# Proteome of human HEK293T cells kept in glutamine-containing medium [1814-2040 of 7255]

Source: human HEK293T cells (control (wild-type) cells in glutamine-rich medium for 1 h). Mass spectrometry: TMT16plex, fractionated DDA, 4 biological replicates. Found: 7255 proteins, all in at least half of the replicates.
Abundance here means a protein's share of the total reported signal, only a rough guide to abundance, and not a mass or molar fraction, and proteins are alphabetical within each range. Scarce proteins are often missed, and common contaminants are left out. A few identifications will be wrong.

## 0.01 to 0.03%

| symbol | protein id | protein name |
| --- | --- | --- |
| AAMDC | Q9H7C9 | Mth938 domain-containing protein |
| ABI1 | Q8IZP0 | Abl interactor 1 |
| ACADVL | P49748 | Very long-chain specific acyl-CoA dehydrogenase, mitochondrial |
| ACTR10 | Q9NZ32 | Actin-related protein 10 |
| AFG2A | Q8NB90 | ATPase family gene 2 protein homolog A |
| AK3 | Q9UIJ7 | GTP:AMP phosphotransferase AK3, mitochondrial |
| ALKBH5 | Q6P6C2 | RNA demethylase ALKBH5 |
| ANAPC7 | Q9UJX3 | Anaphase-promoting complex subunit 7 |
| ANKFY1 | Q9P2R3 | Rabankyrin-5 |
| ANXA4 | P09525 | Annexin A4 |
| AP2A2 | O94973 | AP-2 complex subunit alpha-2 |
| ARFGAP2 | Q8N6H7 | ADP-ribosylation factor GTPase-activating protein 2 |
| ARHGAP1 | Q07960 | Rho GTPase-activating protein 1 |
| ARID1A | O14497 | AT-rich interactive domain-containing protein 1A |
| ARID3B | Q8IVW6 | AT-rich interactive domain-containing protein 3B |
| ARL3 | P36405 | ADP-ribosylation factor-like protein 3 |
| AS3MT | Q9HBK9 | Arsenite methyltransferase |
| ATAD2 | Q6PL18 | ATPase family AAA domain-containing protein 2 |
| ATP5F1C | P36542 | ATP synthase F(1) complex subunit gamma, mitochondrial |
| ATP6V0A1 | Q93050 | V-type proton ATPase 116 kDa subunit a 1 |
| ATP6V1D | Q9Y5K8 | V-type proton ATPase subunit D |
| ATRX | P46100 | Transcriptional regulator ATRX |
| BOLA2 | Q9H3K6 | BolA-like protein 2 |
| CAB39 | Q9Y376 | Calcium-binding protein 39 |
| CAMK2D | Q13557 | Calcium/calmodulin-dependent protein kinase type II subunit delta |
| CASP7 | P55210 | Caspase-7 |
| CCDC12 | Q8WUD4 | Coiled-coil domain-containing protein 12 |
| CCDC22 | O60826 | Coiled-coil domain-containing protein 22 |
| CDC23 | Q9UJX2 | Cell division cycle protein 23 homolog |
| CDC34 | P49427 | Ubiquitin-conjugating enzyme E2 R1 |
| CDK12 | Q9NYV4 | Cyclin-dependent kinase 12 |
| CDKN2AIP | Q9NXV6 | CDKN2A-interacting protein |
| CELF1 | Q92879 | CUGBP Elav-like family member 1 |
| CHAF1A | Q13111 | Chromatin assembly factor 1 subunit A |
| CIAO1 | O76071 | Probable cytosolic iron-sulfur protein assembly protein CIAO1 |
| CIT | O14578 | Citron Rho-interacting kinase |
| CLASP1 | Q7Z460 | CLIP-associating protein 1 |
| CLCC1 | Q96S66 | Chloride channel CLIC-like protein 1 |
| CLGN | O14967 | Calmegin |
| CLIC4 | Q9Y696 | Chloride intracellular channel protein 4 |
| CORO1B | Q9BR76 | Coronin-1B |
| COX6C | P09669 | Cytochrome c oxidase subunit 6C |
| CPSF7 | Q8N684 | Cleavage and polyadenylation specificity factor subunit 7 |
| CPVL | Q9H3G5 | Probable serine carboxypeptidase CPVL |
| CRABP2 | P29373 | Cellular retinoic acid-binding protein 2 |
| CREBBP | Q92793 | CREB-binding protein |
| CRKL | P46109 | Crk-like protein |
| CTDSPL2 | Q05D32 | CTD small phosphatase-like protein 2 |
| CTPS2 | Q9NRF8 | CTP synthase 2 |
| CWC15 | Q9P013 | Spliceosome-associated protein CWC15 homolog |
| CWC22 | Q9HCG8 | Pre-mRNA-splicing factor CWC22 homolog |
| CXADR | P78310 | Coxsackievirus and adenovirus receptor |
| CYP51A1 | Q16850 | Lanosterol 14-alpha demethylase |
| CZIB | Q9NWV4 | CXXC motif containing zinc binding protein |
| DDI2 | Q5TDH0 | Protein DDI1 homolog 2 |
| DDX49 | Q9Y6V7 | Probable ATP-dependent RNA helicase DDX49 |
| DDX54 | Q8TDD1 | ATP-dependent RNA helicase DDX54 |
| DHFR | P00374 | Dihydrofolate reductase |
| DPYSL3 | Q14195 | Dihydropyrimidinase-related protein 3 |
| DYNC1I2 | Q13409 | Cytoplasmic dynein 1 intermediate chain 2 |
| ECI1 | P42126 | Enoyl-CoA delta isomerase 1, mitochondrial |
| ECI2 | O75521 | Enoyl-CoA delta isomerase 2 |
| EDC3 | Q96F86 | Enhancer of mRNA-decapping protein 3 |
| EEF1A2 | Q05639 | Elongation factor 1-alpha 2 |
| ERO1A | Q96HE7 | ERO1-like protein alpha |
| EXOC7 | Q9UPT5 | Exocyst complex component 7 |
| EXOSC9 | Q06265 | Exosome complex component RRP45 |
| FAF2 | Q96CS3 | FAS-associated factor 2 |
| FAM98A | Q8NCA5 | Protein FAM98A |
| FASTKD2 | Q9NYY8 | FAST kinase domain-containing protein 2, mitochondrial |
| FECH | P22830 | Ferrochelatase, mitochondrial |
| FIP1L1 | Q6UN15 | Pre-mRNA 3'-end-processing factor FIP1 |
| FKBP2 | P26885 | Peptidyl-prolyl cis-trans isomerase FKBP2 |
| FLAD1 | Q8NFF5 | FAD synthase |
| FMR1 | Q06787 | Fragile X messenger ribonucleoprotein 1 |
| GABPA | Q06546 | GA-binding protein alpha chain |
| GCLC | P48506 | Glutamate--cysteine ligase catalytic subunit |
| GGCT | O75223 | Gamma-glutamylcyclotransferase |
| GINS1 | Q14691 | DNA replication complex GINS protein PSF1 |
| GIPC1 | O14908 | PDZ domain-containing protein GIPC1 |
| GMDS | O60547 | GDP-mannose 4,6 dehydratase |
| GMPR2 | Q9P2T1 | GMP reductase 2 |
| GNB1 | P62873 | Guanine nucleotide-binding protein G(I)/G(S)/G(T) subunit beta-1 |
| GNS | P15586 | N-acetylglucosamine-6-sulfatase |
| GOLGA3 | Q08378 | Golgin subfamily A member 3 |
| GOLGA4 | Q13439 | Golgin subfamily A member 4 |
| GPD1L | Q8N335 | Glycerol-3-phosphate dehydrogenase 1-like protein |
| GPHN | Q9NQX3 | Gephyrin |
| HAUS6 | Q7Z4H7 | HAUS augmin-like complex subunit 6 |
| HERC2 | O95714 | E3 ubiquitin-protein ligase HERC2 |
| HGH1 | Q9BTY7 | Protein HGH1 homolog |
| HM13 | Q8TCT9 | Signal peptide peptidase |
| HMOX1 | P09601 | Heme oxygenase 1 |
| HP1BP3 | Q5SSJ5 | Heterochromatin protein 1-binding protein 3 |
| HPF1 | Q9NWY4 | Histone PARylation factor 1 |
| HSPA2 | P54652 | Heat shock-related 70 kDa protein 2 |
| HTT | P42858 | Huntingtin |
| IMPA1 | P29218 | Inositol monophosphatase 1 |
| INTS1 | Q8N201 | Integrator complex subunit 1 |
| IRF2BP1 | Q8IU81 | Interferon regulatory factor 2-binding protein 1 |
| IRF2BP2 | Q7Z5L9 | Interferon regulatory factor 2-binding protein 2 |
| IVD | P26440 | Isovaleryl-CoA dehydrogenase, mitochondrial |
| KIF1B | O60333 | Kinesin-like protein KIF1B |
| KPNA1 | P52294 | Importin subunit alpha-5 |
| KYAT3 | Q6YP21 | Kynurenine--oxoglutarate transaminase 3 |
| LACTB2 | Q53H82 | Endoribonuclease LACTB2 |
| LANCL2 | Q9NS86 | LanC-like protein 2 |
| LARP4 | Q71RC2 | La-related protein 4 |
| LIMS1 | P48059 | LIM and senescent cell antigen-like-containing domain protein 1 |
| LRRFIP1 | Q32MZ4 | Leucine-rich repeat flightless-interacting protein 1 |
| LYPLA1 | O75608 | Acyl-protein thioesterase 1 |
| MAP2K2 | P36507 | Dual specificity mitogen-activated protein kinase kinase 2 |
| MAP7D1 | Q3KQU3 | MAP7 domain-containing protein 1 |
| MAPK14 | Q16539 | Mitogen-activated protein kinase 14 |
| MAPK3 | P27361 | Mitogen-activated protein kinase 3 |
| MCAT | Q8IVS2 | Malonyl-CoA-acyl carrier protein transacylase, mitochondrial |
| MEPCE | Q7L2J0 | 7SK snRNA methylphosphate capping enzyme |
| METTL13 | Q8N6R0 | eEF1A lysine and N-terminal methyltransferase |
| MOGS | Q13724 | Mannosyl-oligosaccharide glucosidase |
| MORF4L2 | Q15014 | Mortality factor 4-like protein 2 |
| MRPL1 | Q9BYD6 | Large ribosomal subunit protein uL1m |
| MRPL16 | Q9NX20 | Large ribosomal subunit protein uL16m |
| MRPL24 | Q96A35 | Large ribosomal subunit protein uL24m |
| MRPL58 | Q14197 | Large ribosomal subunit protein mL62 |
| MRPS15 | P82914 | Small ribosomal subunit protein uS15m |
| MRPS7 | Q9Y2R9 | Small ribosomal subunit protein uS7m |
| MYEF2 | Q9P2K5 | Myelin expression factor 2 |
| MYO18A | Q92614 | Unconventional myosin-XVIIIa |
| NDUFA10 | O95299 | NADH dehydrogenase [ubiquinone] 1 alpha subcomplex subunit 10, mitochondrial |
| NDUFS8 | O00217 | NADH dehydrogenase [ubiquinone] iron-sulfur protein 8, mitochondrial |
| NEFL | P07196 | Neurofilament light polypeptide |
| NEK9 | Q8TD19 | Serine/threonine-protein kinase Nek9 |
| NELFA | Q9H3P2 | Negative elongation factor A |
| NOL8 | Q76FK4 | Nucleolar protein 8 |
| NOP53 | Q9NZM5 | Ribosome biogenesis protein NOP53 |
| NOSIP | Q9Y314 | Nitric oxide synthase-interacting protein |
| NSD2 | O96028 | Histone-lysine N-methyltransferase NSD2 |
| NT5C2 | P49902 | Cytosolic purine 5'-nucleotidase |
| NT5C3A | Q9H0P0 | Cytosolic 5'-nucleotidase 3A |
| NUB1 | Q9Y5A7 | NEDD8 ultimate buster 1 |
| OBI1 | Q5W0B1 | ORC ubiquitin ligase 1 |
| OGFOD1 | Q8N543 | Prolyl 3-hydroxylase OGFOD1 |
| P3H1 | Q32P28 | Prolyl 3-hydroxylase 1 |
| PACSIN3 | Q9UKS6 | Protein kinase C and casein kinase substrate in neurons protein 3 |
| PAFAH1B3 | Q15102 | Platelet-activating factor acetylhydrolase IB subunit alpha1 |
| PALS2 | Q9NZW5 | Protein PALS2 |
| PANK4 | Q9NVE7 | 4'-phosphopantetheine phosphatase |
| PAPOLA | P51003 | Poly(A) polymerase alpha |
| PARG | Q86W56 | Poly(ADP-ribose) glycohydrolase |
| PCNP | Q8WW12 | PEST proteolytic signal-containing nuclear protein |
| PDCD4 | Q53EL6 | Programmed cell death protein 4 |
| PDXDC1 | Q6P996 | Pyridoxal-dependent decarboxylase domain-containing protein 1 |
| PFDN5 | Q99471 | Prefoldin subunit 5 |
| PFN2 | P35080 | Profilin-2 |
| PLOD3 | O60568 | Multifunctional procollagen lysine hydroxylase and glycosyltransferase LH3 |
| PNISR | Q8TF01 | Arginine/serine-rich protein PNISR |
| POLE | Q07864 | DNA polymerase epsilon catalytic subunit A |
| PPP1CA | P62136 | Serine/threonine-protein phosphatase PP1-alpha catalytic subunit |
| PPP1R2 | P41236 | Protein phosphatase inhibitor 2 |
| PPP2R5D | Q14738 | Serine/threonine-protein phosphatase 2A 56 kDa regulatory subunit delta isoform |
| PSMB4 | P28070 | Proteasome subunit beta type-4 |
| PSMB6 | P28072 | Proteasome subunit beta type-6 |
| PSMD10 | O75832 | 26S proteasome non-ATPase regulatory subunit 10 |
| PSME3IP1 | Q9GZU8 | PSME3-interacting protein |
| PTK7 | Q13308 | Inactive tyrosine-protein kinase 7 |
| PTPA | Q15257 | Serine/threonine-protein phosphatase 2A activator |
| PWP1 | Q13610 | Periodic tryptophan protein 1 homolog |
| RAD23A | P54725 | UV excision repair protein RAD23 homolog A |
| RAE1 | P78406 | mRNA export factor RAE1 |
| RALA | P11233 | Ras-related protein Ral-A |
| RBBP7 | Q16576 | Histone-binding protein RBBP7 |
| RBM42 | Q9BTD8 | RNA-binding protein 42 |
| REXO4 | Q9GZR2 | RNA exonuclease 4 |
| RIOX2 | Q8IUF8 | Ribosomal oxygenase 2 |
| RNASEH2B | Q5TBB1 | Ribonuclease H2 subunit B |
| RNF213 | Q63HN8 | E3 ubiquitin-protein ligase RNF213 |
| RPAP2 | Q8IXW5 | Putative RNA polymerase II subunit B1 CTD phosphatase RPAP2 |
| RSU1 | Q15404 | Ras suppressor protein 1 |
| SASS6 | Q6UVJ0 | Spindle assembly abnormal protein 6 homolog |
| SELENBP1 | Q13228 | Methanethiol oxidase |
| SETD3 | Q86TU7 | Actin-histidine N-methyltransferase |
| SH3BGRL | O75368 | Adapter SH3BGRL |
| SH3PXD2B | A1X283 | SH3 and PX domain-containing protein 2B |
| SLC25A10 | Q9UBX3 | Mitochondrial dicarboxylate carrier |
| SLC25A6 | P12236 | ADP/ATP translocase 3 |
| SLC27A4 | Q6P1M0 | Long-chain fatty acid transport protein 4 |
| SMARCA1 | P28370 | SWI/SNF-related matrix-associated actin-dependent regulator of chromatin subfamily A member 1 |
| SMG8 | Q8ND04 | Nonsense-mediated mRNA decay factor SMG8 |
| SNRPC | P09234 | U1 small nuclear ribonucleoprotein C |
| SNRPD1 | P62314 | Small nuclear ribonucleoprotein Sm D1 |
| SNX3 | O60493 | Sorting nexin-3 |
| SRSF11 | Q05519 | Serine/arginine-rich splicing factor 11 |
| SSR4 | P51571 | Translocon-associated protein subunit delta |
| STIM1 | Q13586 | Stromal interaction molecule 1 |
| SUPV3L1 | Q8IYB8 | ATP-dependent RNA helicase SUPV3L1, mitochondrial |
| TAOK1 | Q7L7X3 | Serine/threonine-protein kinase TAO1 |
| TELO2 | Q9Y4R8 | Telomere length regulation protein TEL2 homolog |
| TEX10 | Q9NXF1 | Testis-expressed protein 10 |
| TIAL1 | Q01085 | Nucleolysin TIAR |
| TK1 | P04183 | Thymidine kinase, cytosolic |
| TMTC3 | Q6ZXV5 | Protein O-mannosyl-transferase TMTC3 |
| TRIM26 | Q12899 | Tripartite motif-containing protein 26 |
| TRMT112 | Q9UI30 | Multifunctional methyltransferase subunit TRM112-like protein |
| TRUB1 | Q8WWH5 | Pseudouridylate synthase TRUB1 |
| TTC1 | Q99614 | Tetratricopeptide repeat protein 1 |
| TTC19 | Q6DKK2 | Tetratricopeptide repeat protein 19, mitochondrial |
| TTF2 | Q9UNY4 | Transcription termination factor 2 |
| TTK | P33981 | Dual specificity protein kinase TTK |
| TUBB3 | Q13509 | Tubulin beta-3 chain |
| TXNDC12 | O95881 | Thioredoxin domain-containing protein 12 |
| TXNDC17 | Q9BRA2 | Thioredoxin domain-containing protein 17 |
| UBE2T | Q9NPD8 | Ubiquitin-conjugating enzyme E2 T |
| UBFD1 | O14562 | Ubiquitin domain-containing protein UBFD1 |
| UCHL3 | P15374 | Ubiquitin carboxyl-terminal hydrolase isozyme L3 |
| UGDH | O60701 | UDP-glucose 6-dehydrogenase |
| UQCRQ | O14949 | Cytochrome b-c1 complex subunit 8 |
| UTP18 | Q9Y5J1 | U3 small nucleolar RNA-associated protein 18 homolog |
| UTP4 | Q969X6 | U3 small nucleolar RNA-associated protein 4 homolog |
| VPS25 | Q9BRG1 | Vacuolar protein-sorting-associated protein 25 |
| VPS26A | O75436 | Vacuolar protein sorting-associated protein 26A |
| WASF2 | Q9Y6W5 | Actin-binding protein WASF2 |
| WDR6 | Q9NNW5 | tRNA (34-2'-O)-methyltransferase regulator WDR6 |
| XPO4 | Q9C0E2 | Exportin-4 |
| ZC3H4 | Q9UPT8 | Zinc finger CCCH domain-containing protein 4 |
| ZCCHC8 | Q6NZY4 | Zinc finger CCHC domain-containing protein 8 |
| ZFYVE16 | Q7Z3T8 | Zinc finger FYVE domain-containing protein 16 |
| ZNF24 | P17028 | Zinc finger protein 24 |